Title: PA4960 Phosphoserine phosphatase in Pseudomonas aeruginosa

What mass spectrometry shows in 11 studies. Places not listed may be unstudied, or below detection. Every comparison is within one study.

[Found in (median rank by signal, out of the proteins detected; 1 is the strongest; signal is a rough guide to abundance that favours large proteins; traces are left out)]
cultured cells (Pseudomonas aeruginosa with Pseudomonas phage WCHPA-P1) — #370 of 3400 (1 study)
cultured cells (Pseudomonas aeruginosa with Pseudomonas phage phiKZ) — #400 of 3000 (2 studies, 380 to 410)
cultured cells — #860 of 2800 (9 studies, middle half 460 to 1200)
intracellular in epithelial cells (Pseudomonas aeruginosa with Homo sapiens) — #1100 of 4200 (1 study)